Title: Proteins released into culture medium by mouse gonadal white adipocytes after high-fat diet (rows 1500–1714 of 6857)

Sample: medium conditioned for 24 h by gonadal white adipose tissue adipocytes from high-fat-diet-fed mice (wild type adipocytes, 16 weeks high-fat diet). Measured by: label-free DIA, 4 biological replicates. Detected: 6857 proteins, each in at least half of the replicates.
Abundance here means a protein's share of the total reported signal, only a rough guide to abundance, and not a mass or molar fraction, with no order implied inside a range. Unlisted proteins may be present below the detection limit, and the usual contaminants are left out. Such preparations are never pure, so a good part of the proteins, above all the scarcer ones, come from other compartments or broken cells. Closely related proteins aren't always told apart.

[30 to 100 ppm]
Symbol	Protein	Usual location
Abhd16a	Phosphatidylserine lipase ABHD16A	membrane
Acp1	Low molecular weight phosphotyrosine protein phosphatase	cytoplasm
Actbl2	Beta-actin-like protein 2	cytoplasm and cytoskeleton
Add1	Alpha-adducin	cytoplasm and cytoskeleton
Adhfe1	Hydroxyacid-oxoacid transhydrogenase, mitochondrial	mitochondrion
Adprs	ADP-ribosylhydrolase ARH3	nucleus and cytoplasm
Afm	Afamin	secreted
Agpat3	1-acyl-sn-glycerol-3-phosphate acyltransferase gamma	endoplasmic reticulum and nucleus
Aifm2	Ferroptosis suppressor protein 1	lipid droplet and cell membrane
Aldh1a1	Aldehyde dehydrogenase 1A1	cytoplasm and cytosol
Aldh3a2	Aldehyde dehydrogenase family 3 member A2	membrane and microsome membrane
Amdhd2	N-acetylglucosamine-6-phosphate deacetylase	
Angptl4	Angiopoietin-related protein 4	secreted and extracellular space
Apex1	DNA repair nuclease/redox regulator APEX1	nucleus and nucleolus
Arhgap17	Rho GTPase-activating protein 17	membrane and cytoplasm
Arhgef2	Rho guanine nucleotide exchange factor 2	cytoplasm and cytoskeleton
Arpp19	cAMP-regulated phosphoprotein 19	cytoplasm
Asap1	Arf-GAP with SH3 domain, ANK repeat and PH domain-containing protein 1	cytoplasm and membrane
Asrgl1	Isoaspartyl peptidase/L-asparaginase	cytoplasm
Atic	Bifunctional purine biosynthesis protein ATIC	cytoplasm and cytosol
Atp6v0c	V-type proton ATPase 16 kDa proteolipid subunit c	cytoplasmic vesicle and clathrin-coated vesicle membrane
Auh	Methylglutaconyl-CoA hydratase, mitochondrial	mitochondrion
Bin2	Bridging integrator 2	cytoplasm and cell projection
Btbd19	BTB domain containing 19	
Bzw1	eIF5-mimic protein 2	
Caprin1	Caprin-1	cytoplasm and cytoplasmic ribonucleoprotein granule
Casp3	Caspase-3	cytoplasm
Cbr2	Carbonyl reductase [NADPH] 2	mitochondrion
Cbx1	Chromobox protein homolog 1	nucleus
Cct6b	T-complex protein 1 subunit zeta-2	cytoplasm
Cd151	CD151 antigen	cell membrane
Cd1d1	Antigen-presenting glycoprotein CD1d1	cell membrane and endosome membrane
Cd74	H-2 class II histocompatibility antigen gamma chain	late endosome and lysosome
Cd99l2	CD99 antigen-like protein 2	cell membrane and cell junction
Cept1	Choline/ethanolaminephosphotransferase 1	endoplasmic reticulum and nucleus
Cfi	Complement factor I	secreted and extracellular space
Cisd1	CDGSH iron-sulfur domain-containing protein 1	mitochondrion
Clint1	Clathrin interactor 1	cytoplasm and perinuclear region
Cnpy4	Protein canopy homolog 4	secreted
Col1a2	Collagen alpha-2(I) chain	secreted and extracellular space
Cops8	COP9 signalosome complex subunit 8	cytoplasm and nucleus
Cpne3	Copine-3	nucleus and cytoplasm
Cpt1a	Carnitine O-palmitoyltransferase 1, liver isoform	mitochondrion
Crat	Carnitine O-acetyltransferase	endoplasmic reticulum and peroxisome
Creg1	Protein CREG1	secreted
Creld1	Protein disulfide isomerase Creld1	membrane
Crkl	Crk-like protein	
Csk	Tyrosine-protein kinase CSK	cytoplasm and cell membrane
Csnk2a1	Casein kinase II subunit alpha	nucleus
Ctps2	CTP synthase 2	
Ctsk	Cathepsin K	lysosome and secreted
Cxcl16	C-X-C motif chemokine 16	membrane
Cyp4b1	Cytochrome P450 4B1	endoplasmic reticulum and microsome membrane
Ddx1	ATP-dependent RNA helicase DDX1	nucleus and cytoplasm
Ddx6	Probable ATP-dependent RNA helicase DDX6	cytoplasm and p-body
Des	Desmin	cytoplasm and myofibril
Dgat1	Diacylglycerol O-acyltransferase 1	endoplasmic reticulum
Diaph1	Protein diaphanous homolog 1	cell membrane and cell projection
Dlg1	Disks large homolog 1	cell membrane and basolateral cell membrane
Dnajb11	DnaJ homolog subfamily B member 11	endoplasmic reticulum
Dnajb4	DnaJ homolog subfamily B member 4	cytoplasm and cell membrane
Dnm3	Dynamin-3	cytoplasm and cytoskeleton
Eif2s3y	Eukaryotic translation initiation factor 2 subunit 3, Y-linked	
Eif3f	Eukaryotic translation initiation factor 3 subunit F	cytoplasm
Eif3i	Eukaryotic translation initiation factor 3 subunit I	cytoplasm
Eif3k	Eukaryotic translation initiation factor 3 subunit K	nucleus and cytoplasm
Engase	Cytosolic endo-beta-N-acetylglucosaminidase	cytoplasm and cytosol
Eppk1	Epiplakin	cytoplasm and cytoskeleton
Erap1	Endoplasmic reticulum aminopeptidase 1	endoplasmic reticulum
Fam177a1	Protein FAM177A1	
Fbn2	Fibrillin-2	secreted and extracellular space
Fkbp9	Peptidyl-prolyl cis-trans isomerase FKBP9	endoplasmic reticulum
Galns	N-acetylgalactosamine-6-sulfatase	lysosome
Gamt	Guanidinoacetate N-methyltransferase	cell projection and microvillus
Gfer	FAD-linked sulfhydryl oxidase ALR	mitochondrion
Gins4	DNA replication complex GINS protein SLD5	nucleus and chromosome
Gns	N-acetylglucosamine-6-sulfatase	lysosome
Gpd1l	Glycerol-3-phosphate dehydrogenase 1-like protein	cytoplasm
Gphn	Gephyrin	postsynaptic cell membrane and cell membrane
Grhpr	Glyoxylate reductase/hydroxypyruvate reductase	
Gsdmd	Gasdermin-D	cytoplasm and cytosol
H2-Aa	H-2 class II histocompatibility antigen, A-B alpha chain	membrane
H2-Ab1	H-2 class II histocompatibility antigen, A beta chain	membrane
Hagh	Hydroxyacylglutathione hydrolase, mitochondrial	mitochondrion and cytoplasm
Hars1	Histidine--tRNA ligase, cytoplasmic	cytoplasm
Hdhd2	Haloacid dehalogenase-like hydrolase domain-containing protein 2	
Hk2	Hexokinase-2	mitochondrion and cytoplasm
Hnrnpul2	Heterogeneous nuclear ribonucleoprotein U-like protein 2	nucleus
Hspa12a	Heat shock 70 kDa protein 12A	cytoplasm and nucleus
Hspa1b	Heat shock 70 kDa protein 1B	cytoplasm and cytoskeleton
Iars2	Isoleucine--tRNA ligase, mitochondrial	mitochondrion
Ifit3	Interferon-induced protein with tetratricopeptide repeats 3	cytoplasm and mitochondrion
Ilk	Scaffold protein ILK	cell junction and focal adhesion
Ist1	IST1 homolog	cytoplasmic vesicle and cytoplasm
Itgam	Integrin alpha-M	cell membrane and membrane raft
Itgb5	Integrin beta-5	cell membrane
Kars1	Lysine--tRNA ligase	cytoplasm and cytosol
Kctd12b	Potassium channel tetramerisation domain containing 12b	
Kctd3	BTB/POZ domain-containing protein KCTD3	cell membrane
Kif13b	Kinesin family member 13B	
Lap3	Cytosol aminopeptidase	cytoplasm
Lars1	Leucine--tRNA ligase, cytoplasmic	cytoplasm
Letm1	Mitochondrial proton/calcium exchanger protein	mitochondrion
Lima1	LIM domain and actin-binding protein 1	cytoplasm and cell junction
Lss	Lanosterol synthase	endoplasmic reticulum
Ly86	Lymphocyte antigen 86	secreted and extracellular space
Mecr	Enoyl-[acyl-carrier-protein] reductase, mitochondrial	mitochondrion
Mindy1	Ubiquitin carboxyl-terminal hydrolase MINDY-1	
Mmp19	Matrix metalloproteinase-19	cell membrane and secreted
Mmp2	72 kDa type IV collagenase	secreted and extracellular space
Mov10	Putative helicase MOV-10	cytoplasm and p-body
Mpp1	55 kDa erythrocyte membrane protein	cell membrane and cell projection
Mrps21	Small ribosomal subunit protein bS21m	mitochondrion
Mtap	S-methyl-5'-thioadenosine phosphorylase	cytoplasm and nucleus
Mtch2	Mitochondrial carrier homolog 2	mitochondrion
Mybbp1a	Myb-binding protein 1A	nucleus and nucleolus
Myg1	MYG1 exonuclease	nucleus and nucleoplasm
Myo1e	Unconventional myosin-Ie	cytoplasm and cell junction
Naaa	N-acylethanolamine-hydrolyzing acid amidase	lysosome and membrane
Naga	Alpha-N-acetylgalactosaminidase	lysosome
Nans	N-acetylneuraminate-9-phosphate synthase	cytoplasm
Ncf2	Neutrophil cytosol factor 2	cytoplasm
Ndufa13	NADH dehydrogenase [ubiquinone] 1 alpha subcomplex subunit 13	mitochondrion and nucleus
Ndufa8	NADH dehydrogenase [ubiquinone] 1 alpha subcomplex subunit 8	mitochondrion
Ndufs1	NADH-ubiquinone oxidoreductase 75 kDa subunit, mitochondrial	mitochondrion
Ndufs2	NADH dehydrogenase [ubiquinone] iron-sulfur protein 2, mitochondrial	mitochondrion
Nes	Nestin	
Nfu1	NFU1 iron-sulfur cluster scaffold homolog, mitochondrial	mitochondrion and cytoplasm
Nkapd1	NKAP domain containing 1	
Nnmt	Nicotinamide N-methyltransferase	cytoplasm
Nomo1	BOS complex subunit NOMO1	endoplasmic reticulum
Nploc4	Nuclear protein localization protein 4 homolog	cytoplasm and cytosol
Nudt21	Cleavage and polyadenylation specificity factor subunit 5	nucleus and cytoplasm
Nup62	Nuclear pore glycoprotein p62	nucleus and nuclear pore complex
Osbpl8	Oxysterol-binding protein-related protein 8	endoplasmic reticulum and nucleus
P2rx4	P2X purinoceptor 4	cell membrane and lysosome
Pcmt1	Protein-L-isoaspartate(D-aspartate) O-methyltransferase	cytoplasm and cytosol
Pcolce	Procollagen C-endopeptidase enhancer 1	secreted
Pdcl3	Phosducin-like protein 3	cytoplasm and perinuclear region
Pdilt	Protein disulfide-isomerase-like protein of the testis	endoplasmic reticulum
Pex19	Peroxisomal biogenesis factor 19	cytoplasm and peroxisome
Pfdn4	Prefoldin subunit 4	
Plaur	Urokinase plasminogen activator surface receptor	cell membrane and secreted
Pld4	5'-3' exonuclease PLD4	endoplasmic reticulum and Golgi
Plgrkt	Plasminogen receptor (KT)	cell membrane
Plin3	Perilipin-3	lipid droplet and endosome membrane
Plod1	Procollagen-lysine,2-oxoglutarate 5-dioxygenase 1	rough endoplasmic reticulum membrane
Poglut2	Protein O-glucosyltransferase 2	endoplasmic reticulum
Ppm1g	Protein phosphatase 1G	nucleus and membrane
Ppp2cb	Serine/threonine-protein phosphatase 2A catalytic subunit beta isoform	cytoplasm and nucleus
Prkaca	cAMP-dependent protein kinase catalytic subunit alpha	cytoplasm and cell membrane
Prmt5	Protein arginine N-methyltransferase 5	cytoplasm and nucleus
Prrc2c	Protein PRRC2C	cytoplasm and stress granule
Psmc1	26S proteasome regulatory subunit 4	cytoplasm and nucleus
Psmd14	26S proteasome non-ATPase regulatory subunit 14	
Pttg1ip	Pituitary tumor-transforming gene 1 protein-interacting protein	cell membrane and cytoplasm
Pycr3	Pyrroline-5-carboxylate reductase 3	cytoplasm
Qars1	Glutamine--tRNA ligase	cytoplasm and cytosol
Rab2a	Ras-related protein Rab-2A	endoplasmic reticulum and melanosome
Rap1gds1	Rap1 GTPase-GDP dissociation stimulator 1	cytoplasm and cytosol
Rbm39	RNA-binding protein 39	nucleus
Rbmxl1	RNA binding motif protein, X-linked-like-1	nucleus
Rcc2	Protein RCC2	nucleus and nucleolus
Reep6	Receptor expression-enhancing protein 6	endoplasmic reticulum and cytoplasmic vesicle
Rer1	Protein RER1	Golgi
Rhoc	Rho-related GTP-binding protein RhoC	cell membrane and cleavage furrow
Rpl34	Large ribosomal subunit protein eL34	cytoplasm and cytosol
Rps10	Small ribosomal subunit protein eS10	cytoplasm and nucleus
Rps24	Small ribosomal subunit protein eS24	cytoplasm and nucleus
Sae1	SUMO-activating enzyme subunit 1	nucleus
Sec23a	Protein transport protein Sec23A	cytoplasmic vesicle and copii-coated vesicle membrane
Sec23ip	SEC23-interacting protein	cytoplasmic vesicle and copii-coated vesicle membrane
Sec24b	SEC24 homolog B, COPII coat complex component	
Sephs1	Selenide, water dikinase 1	cell membrane and nucleus
Serbp1	SERPINE1 mRNA-binding protein 1	cytoplasm and nucleus
Serpinf1	Pigment epithelium-derived factor	secreted and melanosome
Sf3b1	Splicing factor 3B subunit 1	nucleus
Sf3b5	Splicing factor 3B subunit 5	nucleus
Shtn1	Shootin-1	perikaryon and cell projection
Sirt2	NAD-dependent protein deacetylase sirtuin-2	nucleus and cytoplasm
Smarca5	SWI/SNF-related matrix-associated actin-dependent regulator of chromatin subfamily A member 5	nucleus and chromosome
Snrnp200	U5 small nuclear ribonucleoprotein 200 kDa helicase	nucleus
Snrnp40	U5 small nuclear ribonucleoprotein 40 kDa protein	nucleus
Snrpa	U1 small nuclear ribonucleoprotein A	nucleus
Snx9	Sorting nexin-9	cytoplasmic vesicle membrane and cell membrane
Spag9	C-Jun-amino-terminal kinase-interacting protein 4	cytoplasm and perinuclear region
Spp1	Osteopontin	secreted
Srp14	Signal recognition particle 14 kDa protein	cytoplasm
Srp9	Signal recognition particle 9 kDa protein	cytoplasm
Stk33	Serine/threonine-protein kinase 33	cytoplasm and cytoskeleton
Stt3b	Dolichyl-diphosphooligosaccharide--protein glycosyltransferase subunit STT3B	endoplasmic reticulum
Tardbp	TAR DNA-binding protein 43	nucleus and cytoplasm
Tbc1d31	TBC1 domain family member 31	cytoplasm and cytoskeleton
Tcof1	Treacle protein	nucleus and nucleolus
Tent4b	Terminal nucleotidyltransferase 4B	nucleus and nucleolus
Terb1	Telomere repeats-binding bouquet formation protein 1	chromosome and telomere
Tial1	Nucleolysin TIAR	nucleus and cytoplasm
Tm9sf2	Transmembrane 9 superfamily member 2	endosome membrane and Golgi
Tm9sf4	Transmembrane 9 superfamily member 4	membrane and Golgi
Tmod3	Tropomodulin-3	cytoplasm and cytoskeleton
Tppp3	Tubulin polymerization-promoting protein family member 3	cytoplasm and cytoskeleton
Tuba8	Tubulin alpha-8 chain	cytoplasm and cytoskeleton
Txn2	Thioredoxin, mitochondrial	mitochondrion
U2surp	U2 snRNP-associated SURP motif-containing protein	nucleus
Ube2l6	Ubiquitin/ISG15-conjugating enzyme E2 L6	
Ubxn4	UBX domain-containing protein 4	endoplasmic reticulum and nucleus
Uchl5	Ubiquitin carboxyl-terminal hydrolase isozyme L5	cytoplasm and nucleus
Usp7	Ubiquitin carboxyl-terminal hydrolase 7	nucleus and cytoplasm
Vac14	Protein VAC14 homolog	endosome membrane and microsome membrane
Vars1	Valine--tRNA ligase	
Vnn1	Pantetheinase	cell membrane
Vps53	Vacuolar protein sorting-associated protein 53 homolog	Golgi and endosome membrane
Was	Actin nucleation-promoting factor WAS	cytoplasm and cytoskeleton
Zdbf2	DBF4-type zinc finger-containing protein 2 homolog	
Zzef1	Zinc finger ZZ-type and EF-hand domain-containing protein 1	